Homo sapiens ZNF668 Zinc finger protein 668

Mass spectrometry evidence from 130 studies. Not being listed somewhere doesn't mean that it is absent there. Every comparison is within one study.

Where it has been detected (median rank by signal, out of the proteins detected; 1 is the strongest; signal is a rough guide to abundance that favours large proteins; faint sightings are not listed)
- Merkel cell carcinoma xenograft tumor (Homo sapiens with Mus musculus)  #2900 of 11000 (1 study)
- cancer cell lines  #2600 of 7300 (1 study)
- D283 Med cells  #3000 of 9600 (1 study)
- embryoid bodies  #3400 of 9500 (1 study)
- iPSC-derived neurons  #3100 of 7500 (2 studies, 3000 to 3100)
- 1321N1 cells  #4000 of 11000 (1 study)
- JJN-3 cells  #3600 of 8400 (1 study)
- CD34+ hematopoietic stem/progenitor cells  #3300 of 7000 (1 study)
- iPSC-derived dopaminergic neurons  #3700 of 8800 (1 study)
- SUM159PT cells  #3200 of 6400 (1 study)
- MV4-11 cells  #3400 of 6700 (3 studies, 2300 to 5600)
- K029A cells  #3300 of 6300 (1 study)
- MCF7 cells  #3700 of 7800 (7 studies, 2200 to 5300)
- HEK293T cells (Homo sapiens with Severe acute respiratory syndrome coronavirus 2)  #3100 of 5200 (1 study)
- HL-60 cells  #3000 of 4800 (2 studies, 2400 to 3600)
- NCI-H929 cells  #4100 of 8500 (1 study)
- Huh7 cells  #4600 of 11000 (1 study)
- Ramos cells  #3700 of 6800 (1 study)
- mesenchymal stem cells  #3800 of 7200 (2 studies, 3000 to 4600)
- THP-1 cells  #3300 of 5300 (4 studies, 2300 to 4100)
- RD cells  #4000 of 7700 (2 studies, 3000 to 5000)
- skin tumor  #3700 of 6500 (1 study)
- K562 cells  #4000 of 7300 (4 studies, 2600 to 5500)
- HCT116 cells  #4300 of 8500 (6 studies, 3500 to 5700)
- HepG2 cells  #4300 of 8400 (4 studies, 3300 to 5800)
- MCF10A cells  #4300 of 8400 (2 studies, 3600 to 5100)
- LS180 cells  #5000 of 11000 (1 study)
- A549 cells (Homo sapiens with Influenza A virus)  #4500 of 8800 (2 studies, 3900 to 5100)
- induced pluripotent stem cells  #4300 of 7900 (8 studies, middle half 3300 to 5000)
- VL-17A cells  #3800 of 6100 (1 study)
- iPSC-derived cardiomyocytes  #5100 of 11000 (1 study)
- hESC-derived organoids  #4100 of 7200 (1 study)
- MD55A3 cells  #4300 of 7700 (1 study)
- RC-K8 cells  #4300 of 7800 (1 study)
- NALM-6 cells  #4600 of 8100 (1 study)
- hTERT RPE-1 cells  #4400 of 7100 (1 study)
- SEM cells  #4700 of 8100 (1 study)
- SH-SY5Y cells  #5000 of 9400 (3 studies, 4600 to 5700)
- Jurkat cells  #4800 of 8400 (3 studies, 1600 to 5600)
- neurons  #4000 of 5800 (1 study)
- HAP1 cells  #4500 of 7100 (3 studies, 4400 to 4900)
- SK-MEL-28 cells  #5600 of 11000 (1 study)
- embryonic stem cells  #5200 of 9300 (2 studies, 4900 to 5400)
- neural stem cells  #4900 of 8400 (2 studies, 3800 to 6000)
- MDA-MB-468 cells  #5600 of 11000 (1 study)
- prostate cancer cells  #5300 of 9600 (1 study)
- glioblastoma cells  #4600 of 7200 (1 study)
- fibroblasts  #4700 of 7600 (1 study)
- SNU-423 cells  #4400 of 6600 (1 study)
- CD8+ CAR-T cells  #4400 of 6400 (1 study)
- BE(2)-C cells  #4700 of 7400 (1 study)
- HEK293T cells  #4800 of 7600 (11 studies, middle half 3700 to 5000)
- TEX cells  #4600 of 6800 (1 study)
- QBI-293 cells  #4700 of 7000 (1 study)
- medulloblastoma  #5100 of 8200 (1 study)
- NCI-H660 cells  #5500 of 9500 (1 study)
- induced neurons  #5000 of 7600 (1 study)
- A375 cells  #5200 of 8500 (2 studies, 5000 to 5500)
- medulloblastoma tumor  #5200 of 8300 (1 study)
- OCI-Ly1 cells  #5100 of 7900 (1 study)
- T-ALL cells  #5000 of 7500 (1 study)
- CD4+ T cells  #5100 of 7700 (2 studies, 4800 to 5400)
- HT-29 cells  #5400 of 8300 (2 studies, 4400 to 6400)
- U937 cells  #5000 of 7300 (1 study)
- RKO cells  #5100 of 7400 (1 study)
- MDA-MB-231 cells  #5800 of 9500 (2 studies, 5700 to 6000)
- lentoid bodies  #5600 of 8700 (1 study)
- HEK293 cells  #5800 of 9000 (4 studies, 4700 to 6000)
- mobilized peripheral blood CD34+ cells  #5600 of 8300 (1 study)
- A549 cells  #6000 of 9400 (2 studies, 5900 to 6000)
- kidney tubular epithelial cells  #6000 of 9200 (1 study)
- SNU-C5 cells (Homo sapiens with Escherichia coli)  #6100 of 9100 (1 study)
- HaCaT cells  #6000 of 9000 (2 studies, 5900 to 6200)
- HT-1080 cells  #6100 of 8900 (1 study)

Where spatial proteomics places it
- high-density nucleosol, including ribosome  HCC827 cells, MCF7 cells, NCI-H322 cells
- nucleus  NCI-H1975 cells, NCI-H727 cells, HEK293 cells

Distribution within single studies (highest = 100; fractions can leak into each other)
- TALL-104 cells 100, HPB-ALL cells 77, NALL-1 cells 70, MOLT-14 cells 67, down to CCRF-SB cells 40

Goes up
- human HEK293T cells; cysteine-free medium vs complete medium (24 h): 1.7-fold (n=4)
- human HMC3 microglial cells; narciclasine (24 h) vs DMSO: 2.1-fold (n=3)
- human HT-29 colorectal adenocarcinoma cells; 50 µM mitragynine (24 h) vs DMSO vehicle: 2.2-fold (n=5)
- human induced pluripotent stem cells 201B7 vs human dermal fibroblasts HDF1388 in culture; iPSC 201B7 vs parental dermal fibroblasts: 2.1-fold (n=3)
- human KM-12 colorectal cancer cells; 100 nM CG-428 (2 h) vs DMSO: 1.6-fold (n=3)
- human THP-1 cells; Semliki Forest virus infection vs mock: 2.7-fold (n=4)
- human THP-1 monocytic cells; interferon alpha (10 ng/mL, 16 h) vs untreated: 1.3-fold (n=3)
- chromatin fraction of human U2OS cells; H2O2 (20 min) vs untreated: 2-fold (n=4)
- chromatin fraction of human U2OS cells; H2O2 (60 min) vs untreated: 1.7-fold (n=4)

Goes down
- primary B cells isolated from human peripheral blood and cultured; EBV infection (4 days) vs uninfected: 1.3-fold (n=3)
- human HCC827 lung adenocarcinoma cells; gefitinib-resistant HCC827/GR vs parental HCC827: 1.5-fold (n=3)
- human HEK293T cells; chronic heat stress 39 °C for 4 days vs 37 °C, wild type: 1.5-fold (n=3)
- human HEK293T cells; chronic heat stress 39 °C for 4 days vs 37 °C, Hsp90β knockout: 1.7-fold (n=3)
- CD34-positive hematopoietic stem cells from mobilized peripheral blood of healthy donors, expanded in vitro; 14 days on 3D PDMS scaffolds vs day 0: 1.9-fold (n=4)
- induced hepatocytes differentiated from human iPSCs in culture vs human induced pluripotent stem cells; induced hepatocytes vs iPSCs, both control: 2.6-fold (n=5)
- human hiPSC-derived Ngn2-induced neurons vs human hiPSCs; Ngn2-induced neurons (18 days) vs hiPSCs: 2.4-fold (n=2)
- human induced pluripotent stem cells differentiated into keratinocytes in culture; day 17 of differentiation vs day 0: 1.9-fold (n=5)
- human KOLF2.1J iPSCs differentiated into neurons in culture; day 10 of neuronal differentiation vs undifferentiated iPSCs: 1.6-fold (n=5)
- human KOLF2.1J iPSCs differentiated into neurons in culture; day 14 of neuronal differentiation vs undifferentiated iPSCs: 1.6-fold (n=5)
- human KOLF2.1J iPSCs differentiated into neurons in culture; day 28 of neuronal differentiation vs undifferentiated iPSCs: 2.1-fold (n=5)
- human LNCaP cells grown in charcoal-stripped serum medium; 10 nM R1881 vs ethanol vehicle: 1.8-fold (n=3)
- human PaTu-8902 pancreatic cancer cells; 500 nM brequinar (7 days) vs DMSO: 1.4-fold (n=3)
- human PaTu-8902 pancreatic cancer cells; 5 uM brequinar (7 days) vs DMSO: 1.6-fold (n=3)
- human RPE1 cells arrested in G1 with palbociclib; palbociclib 6 days vs 2 days: 2.3-fold (n=3)
- human RPE1 cells arrested in G1 with palbociclib; palbociclib alone (enlarged) vs palbociclib plus Torin1 for 6 days: 1.7-fold (n=3)

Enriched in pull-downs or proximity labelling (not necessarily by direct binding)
- engineered vascular tissues (fibrin-based 3D hydrogels) from primary human aortic smooth muscle cells, deglycosylated; guanidine-extracted ECM-enriched fraction vs tissue lysis buffer soluble fraction: 6.4-fold (n=7)
- anti-GFP pull-downs from human HEK293 cells expressing ZCCHC4-GFP vs anti-GFP pull-downs from human HEK293 cells expressing GFP; ZCCHC4-GFP pull-down vs GFP alone: quantified only in ZCCHC4-GFP (n=6)
- anti-FLAG pull-downs from human HEK293T cells; FLAG-SCRIB pull-down vs control pull-down: quantified only in SCRIB bait (n=9)
- anti-FLAG pull-downs from human HEK293T cells transfected with N-terminal Strep-Flag-tagged constructs; CEP70 CC1-2 fragment pull-down vs RAF1 control pull-down: quantified only in CEP70 CC1-2 (n=6)
- anti-FLAG pull-downs from human HEK293T cells; Flag-YTHDC1 pull-down vs empty vector pull-down: 3.5-fold (n=3)
- ChIP pull-downs of crosslinked chromatin from human Jurkat cells; MYB ChIP vs IgG ChIP, both dTAG-treated: quantified only in dTAG MYB (n=4)
- His6-tagged bait pull-downs on m-IMAC columns from human MCF-7 cell lysate; His6-Max pull-down vs His6-GFP control pull-down: 4.2-fold (n=3, technical repeats)

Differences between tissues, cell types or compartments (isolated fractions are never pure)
- Homo sapiens CD4+ T cells; nucleus vs cytosol, resting cells: 2.5-fold higher (n=3)
- Homo sapiens foreskin fibroblasts; nuclear vs cytoplasmic fraction, mock-infected: quantified only in Nucleus mock (n=3)

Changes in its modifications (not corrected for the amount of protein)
- S10 phosphorylation (Q96K58): human BL-2 Burkitt lymphoma cells; 30 min anti-IgM stimulation vs unstimulated, both with DMSO solvent: 1.5-fold lower (n=2)
- S10 phosphorylation (Q96K58): human cardiac myocytes (HCM) in culture; 10% serum (10 min) vs untreated: 19-fold lower (n=4)
- S10 phosphorylation (Q96K58): human HaCaT cells; 10% serum (10 min) vs untreated: 1.7-fold lower (n=4)
- S387 phosphorylation (Q96K58): human pancreatic ductal adenocarcinoma cells; copanlisib plus subasumstat (24 h) vs vehicle control (24 h): 2.5-fold lower (n=3)